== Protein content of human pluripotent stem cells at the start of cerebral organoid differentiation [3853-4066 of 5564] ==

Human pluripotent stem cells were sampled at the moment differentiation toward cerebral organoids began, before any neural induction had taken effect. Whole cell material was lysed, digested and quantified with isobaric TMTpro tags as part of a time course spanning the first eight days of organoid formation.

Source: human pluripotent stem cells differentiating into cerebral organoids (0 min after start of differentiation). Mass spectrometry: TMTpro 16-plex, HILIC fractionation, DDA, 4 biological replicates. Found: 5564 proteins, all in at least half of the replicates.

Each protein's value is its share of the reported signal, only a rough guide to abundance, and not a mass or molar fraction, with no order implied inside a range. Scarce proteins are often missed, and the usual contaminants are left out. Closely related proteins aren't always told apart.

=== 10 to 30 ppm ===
Alpha- and gamma-adaptin-binding protein p34 (AAGAB); Acyl-CoA-binding domain-containing protein 6 (ACBD6); Beta-centractin (ACTR1B); RAC-alpha serine/threonine-protein kinase (AKT1); Succinate-semialdehyde dehydrogenase, mitochondrial (ALDH5A1); Dolichyl pyrophosphate Man9GlcNAc2 alpha-1,3-glucosyltransferase (ALG6); Anaphase-promoting complex subunit 4 (ANAPC4); DCC-interacting protein 13-alpha (APPL1); Rho GTPase-activating protein 21 (ARHGAP21); Rho guanine nucleotide exchange factor 11 (ARHGEF11); Rho guanine nucleotide exchange factor 12 (ARHGEF12); Ubiquitin-like modifier-activating enzyme ATG7 (ATG7); Ataxin-3 (ATXN3); Cell death regulator Aven (AVEN); Branched-chain alpha-ketoacid dehydrogenase kinase (BCKDK); BRCA1-associated protein (BRAP); Seipin (BSCL2); UPF0696 protein C11orf68 (C11orf68); Uncharacterized protein C1orf122 (C1orf122); VWFA and cache domain-containing protein 1 (CACHD1); Calmodulin-regulated spectrin-associated protein 1 (CAMSAP1); Calpain-6 (CAPN6); Cytosolic arginine sensor for mTORC1 subunit 2 (CASTOR2); Coiled-coil and C2 domain-containing protein 1A (CC2D1A).
Coiled-coil domain-containing protein 18 (CCDC18); Cyclin-L2 (CCNL2); Cyclin-dependent kinase 18 (CDK18); Cyclin-dependent kinase 6 (CDK6); Phosphatidate cytidylyltransferase 2 (CDS2); Centrosomal protein of 290 kDa (CEP290); Chromosome transmission fidelity protein 18 homolog (CHTF18); Calmegin (CLGN); Lipid scramblase CLPTM1L (CLPTM1L); Claspin (CLSPN); Conserved oligomeric Golgi complex subunit 4 (COG4); Conserved oligomeric Golgi complex subunit 5 (COG5); Cytokine receptor-like factor 3 (CRLF3); Quinone oxidoreductase-like protein 1 (CRYZL1); NADH-cytochrome b5 reductase 1 (CYB5R1); Cytoplasmic FMR1-interacting protein 2 (CYFIP2); Epithelial discoidin domain-containing receptor 1 (DDR1); ATP-dependent RNA helicase DDX51 (DDX51); Microprocessor complex subunit DGCR8 (DGCR8); DnaJ homolog subfamily A member 3, mitochondrial (DNAJA3); Mitochondrial import inner membrane translocase subunit TIM14 (DNAJC19); Protein DPCD (DPCD); Protein ECT2 (ECT2); Selenocysteine-specific elongation factor (EEFSEC).
Engulfment and cell motility protein 2 (ELMO2); Elongin-C (ELOC); Elongator complex protein 5 (ELP5); ER membrane protein complex subunit 10 (EMC10); ER membrane protein complex subunit 3 (EMC3); Band 4.1-like protein 3 (EPB41L3); Enhancer of polycomb homolog 1 (EPC1); General transcription and DNA repair factor IIH helicase/translocase subunit XPB (ERCC3); Histone-lysine N-methyltransferase EZH2 (EZH2); 40-kDa huntingtin-associated protein (F8A1); Fumarylacetoacetase (FAH); Oxaloacetate tautomerase FAHD1, mitochondrial (FAHD1); Protein NOXP20 (FAM114A1); Protein FAM32A (FAM32A); Filamin-binding LIM protein 1 (FBLIM1); Fibulin-1 (FBLN1); Four and a half LIM domains protein 3 (FHL3); Peptidyl-prolyl cis-trans isomerase FKBP2 (FKBP2); Peptidyl-prolyl cis-trans isomerase FKBP7 (FKBP7); Formin-binding protein 1 (FNBP1); Plasma alpha-L-fucosidase (FUCA2); Galactose-1-phosphate uridylyltransferase (GALT); GATA zinc finger domain-containing protein 1 (GATAD1); Glutamyl-tRNA(Gln) amidotransferase subunit B, mitochondrial (GATB).
Bifunctional UDP-N-acetylglucosamine 2-epimerase/N-acetylmannosamine kinase (GNE); Glycogen synthase kinase-3 beta (GSK3B); Glutathione S-transferase A4 (GSTA4); General transcription factor IIH subunit 1 (GTF2H1); GTP-binding protein 10 (GTPBP10); 40S ribosomal protein S15a (H3BN98); HAUS augmin-like complex subunit 6 (HAUS6); HAUS augmin-like complex subunit 8 (HAUS8); Protein HIRA (HIRA); Protein Hook homolog 3 (HOOK3); Immediate early response 3-interacting protein 1 (IER3IP1); Intraflagellar transport protein 81 homolog (IFT81); NF-kappa-B essential modulator (IKBKG); Phosphatidylinositol 3,4,5-trisphosphate 5-phosphatase 2 (INPPL1); Integrator complex subunit 6 (INTS6); Integrator complex subunit 8 (INTS8); Iron-sulfur cluster assembly 1 homolog, mitochondrial (ISCA1); Influenza virus NS1A-binding protein (IVNS1ABP); Galectin-related protein (LGALSL); Phospholysine phosphohistidine inorganic pyrophosphate phosphatase (LHPP); Lysophospholipid acyltransferase 5 (LPCAT3); Leucine-rich repeats and immunoglobulin-like domains protein 1 (LRIG1); Leucine-rich repeat-containing protein 42 (LRRC42); Leucine-rich repeat flightless-interacting protein 2 (LRRFIP2).
Leucine-rich repeat neuronal protein 1 (LRRN1); Acyl-protein thioesterase 2 (LYPLA2); Melanoma-associated antigen D4 (MAGED4); Protein max (MAX); MAP3K12-binding inhibitory protein 1 (MBIP); E3 ubiquitin-protein ligase Mdm2 (MDM2); NADP-dependent malic enzyme, mitochondrial (ME3); Mediator of RNA polymerase II transcription subunit 1 (MED1); Mediator of RNA polymerase II transcription subunit 27 (MED27); tRNA (guanine-N(7)-)-methyltransferase (METTL1); Melanoma inhibitory activity protein 2 (MIA2); Myeloid leukemia factor 2 (MLF2); Large ribosomal subunit protein bL17m (MRPL17); Small ribosomal subunit protein bS16m (MRPS16); Protein misato homolog 1 (MSTO1); Myotubularin-related protein 9 (MTMR9); Mucin-19 (MUC19); Mevalonate kinase (MVK); N-alpha-acetyltransferase 40 (NAA40); H/ACA ribonucleoprotein complex non-core subunit NAF1 (NAF1); Complex I intermediate-associated protein 30, mitochondrial (NDUFAF1); NADH dehydrogenase [ubiquinone] iron-sulfur protein 5 (NDUFS5); Nucleolus and neural progenitor protein (NEPRO); Deaminated glutathione amidase (NIT1).
Nucleolar protein 12 (NOL12); Kinetochore-associated protein NSL1 homolog (NSL1); Non-structural maintenance of chromosomes element 4 homolog A (NSMCE4A); Oxysterol-binding protein-related protein 1 (OSBPL1A); Osteoclast-stimulating factor 1 (OSTF1); Proteasomal ATPase-associated factor 1 (PAAF1); Protein kinase C and casein kinase substrate in neurons protein 1 (PACSIN1); Polycomb group RING finger protein 2 (PCGF2); Geranylgeranyl transferase type-1 subunit beta (PGGT1B); Polyhomeotic-like protein 1 (PHC1); GDP-fucose protein O-fucosyltransferase 2 (POFUT2); Protein O-glucosyltransferase 1 (POGLUT1); DNA polymerase epsilon subunit 3 (POLE3); DNA-directed RNA polymerase III subunit RPC6 (POLR3F); Protein phosphatase 1 regulatory subunit 21 (PPP1R21); Neurabin-1 (PPP1R9A); Exopolyphosphatase PRUNE1 (PRUNE1); Pumilio homolog 2 (PUM2); Ras-related protein Rab-33B (RAB33B); Retinoic acid-induced protein 1 (RAI1); Ras-related protein Ral-B (RALB); Ral GTPase-activating protein subunit beta (RALGAPB); Probable arginine--tRNA ligase, mitochondrial (RARS2); Ras GTPase-activating protein 2 (RASA2).
RNA-binding protein 38 (RBM38/RBM24); RanBP2-like and GRIP domain-containing protein 3 (RGPD3); Mitochondrial Rho GTPase 1 (RHOT1); Ribonuclease T2 (RNASET2); Roundabout homolog 1 (ROBO1); Ribonuclease P protein subunit p38 (RPP38); Small ribosomal subunit protein uS14 (RPS29); Ribosomal protein S6 kinase alpha-3 (RPS6KA3); Protein S100-A16 (S100A16); Stromal cell-derived factor 2 (SDF2); Small EDRK-rich factor 2 (SERF2); Vesicle transport protein SFT2C (SFT2D3); Homeobox protein SIX3 (SIX3); Choline transporter-like protein 2 (SLC44A2); Histone-lysine N-methyltransferase SMYD3 (SMYD3); Protein-lysine N-trimethyltransferase SMYD5 (SMYD5); Sorbin and SH3 domain-containing protein 2 (SORBS2); Transcription factor Sp3 (SP3); Spartin (SPART); Kunitz-type protease inhibitor 1 (SPINT1); 28S rRNA (uridine-N(3))-methyltransferase (SPOUT1); SLIT-ROBO Rho GTPase-activating protein 2 (SRGAP2/SRGAP2B); Serine/threonine-protein kinase 33 (STK33); STE20/SPS1-related proline-alanine-rich protein kinase (STK39).
Histone-lysine N-methyltransferase SUV39H1 (SUV39H1); Synergin gamma (SYNRG); Translational activator of cytochrome c oxidase 1 (TACO1); Transcription initiation factor TFIID subunit 11 (TAF11); Protein TASOR (TASOR); Tax1-binding protein 1 (TAX1BP1); TBC1 domain family member 23 (TBC1D23); TATA box-binding protein-like 1 (TBPL1); Mitochondrial import inner membrane translocase subunit Tim9 (TIMM9); TIMELESS-interacting protein (TIPIN); Transmembrane protein 126A (TMEM126A); TRAF2 and NCK-interacting protein kinase (TNIK); Target of Myb1 membrane trafficking protein (TOM1); DNA topoisomerase 3-alpha (TOP3A); DNA topoisomerase 2-binding protein 1 (TOPBP1); TraB domain-containing protein (TRABD); Trafficking protein particle complex subunit 2-like protein (TRAPPC2L); Trafficking protein particle complex subunit 6A (TRAPPC6A); Tripartite motif-containing protein 26 (TRIM26); Tetraspanin-14 (TSPAN14); S-adenosyl-L-methionine-dependent tRNA 4-demethylwyosine synthase TYW1 (TYW1/TYW1B); Ubiquitin-conjugating enzyme E2 Q1 (UBE2Q1/UBE2Q2); Ubiquitin domain-containing protein 2 (UBTD2); Ubiquitin-related modifier 1 (URM1).
Uroporphyrinogen decarboxylase (UROD); Intermembrane lipid transfer protein VPS13A (VPS13A); Vacuolar protein sorting-associated protein 16 homolog (VPS16); VPS35 endosomal protein-sorting factor-like (VPS35L); Vacuolar protein-sorting-associated protein 36 (VPS36); Vacuolar protein sorting-associated protein 37A (VPS37A); Vam6/Vps39-like protein (VPS39); Vesicle transport through interaction with t-SNAREs homolog 1B (VTI1B); WD repeat and coiled-coil-containing protein (WDCP); Integrator complex assembly factor WDR73 (WDR73); WD repeat domain phosphoinositide-interacting protein 2 (WIPI2); Protein wntless homolog (WLS); Bifunctional 3'-5' exonuclease/ATP-dependent helicase WRN (WRN); Protein YIPF4 (YIPF4); Protein yippee-like 5 (YPEL5); Zinc finger and BTB domain-containing protein 11 (ZBTB11); Zinc fingers and homeoboxes protein 2 (ZHX2); Zinc finger protein 292 (ZNF292); Zinc finger protein 521 (ZNF521); Zinc finger protein 691 (ZNF691); Zinc finger protein 787 (ZNF787); Zinc finger ZZ-type and EF-hand domain-containing protein 1 (ZZEF1).